**Ig-like domain-containing protein (A0A2I2USM8), Felis catus**

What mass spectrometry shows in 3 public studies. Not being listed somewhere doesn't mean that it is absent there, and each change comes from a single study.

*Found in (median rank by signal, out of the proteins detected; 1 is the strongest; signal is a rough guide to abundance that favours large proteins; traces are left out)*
- connective tissue | no. 28 of 1800 (1 study)
- adipose tissue | no. 27 of 350 (1 study)
- urine | no. 43 of 200 (1 study)
- skeletal muscle | no. 290 of 2100 (1 study)
- oocytes | no. 920 of 3200 (1 study)